Bordetella pertussis prs (Ribose-phosphate pyrophosphokinase)

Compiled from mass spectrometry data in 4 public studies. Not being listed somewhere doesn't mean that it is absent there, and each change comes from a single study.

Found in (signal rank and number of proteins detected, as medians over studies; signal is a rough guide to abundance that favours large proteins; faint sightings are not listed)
* cultured cells | rank 230 of 1500 (4 studies, 140 to 400)

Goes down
* hfq deletion vs wild type, both in iron-replete medium — Bordetella pertussis Tohama I cultured in Steiner-Scholte medium — 2.8x (n=4)
* hfq deletion vs wild type, both in iron-depleted medium — Bordetella pertussis Tohama I cultured in Steiner-Scholte medium — 1.7x (n=4)
* JN1 rplN 5'-UTR mutant vs wild type — TCA-precipitated culture supernatant of Bordetella pertussis Tohama I grown in Stainer-Scholte medium — 1.6x (n=3)